# ARPC4 (Actin-related protein 2/3 complex subunit 4), Macaca fascicularis

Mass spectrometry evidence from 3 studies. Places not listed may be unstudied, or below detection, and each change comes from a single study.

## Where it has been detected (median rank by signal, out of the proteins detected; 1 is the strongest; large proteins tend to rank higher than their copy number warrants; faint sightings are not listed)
- liver — no. 610 of 4300 (1 study)
- cerebral cortex — no. 690 of 5300 (1 study)
- spinal cord — no. 690 of 5200 (1 study)

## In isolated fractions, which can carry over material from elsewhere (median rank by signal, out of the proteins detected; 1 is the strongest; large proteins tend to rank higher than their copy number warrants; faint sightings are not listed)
- cerebral cortex, synaptosomes — no. 280 of 7900 (1 study)